Title: Amuc_0097 (ROK family protein), Akkermansia muciniphila [B2ULP8]

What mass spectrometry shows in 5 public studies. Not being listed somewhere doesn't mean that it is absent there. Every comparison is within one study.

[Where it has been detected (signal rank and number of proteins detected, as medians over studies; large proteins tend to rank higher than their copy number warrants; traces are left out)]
cultured cells  no. 360 of 710 (3 studies, 210 to 480)
feces (Mus musculus with Bacteroides caecimuris with Akkermansia muciniphila)  no. 1800 of 3900 (1 study)

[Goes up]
added Akkermansia muciniphila vs Bacteroides caecimuris alone, in Hsp60-deleted mice — feces of gnotobiotic mice colonized with Bacteroides caecimuris — quantified only in Hsp60 deletion, +Akkermansia (n=6)

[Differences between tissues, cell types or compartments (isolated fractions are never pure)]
extracellular vesicles vs EV-free supernatant — secreted fractions of Akkermansia muciniphila culture medium — 3.1× lower (n=3)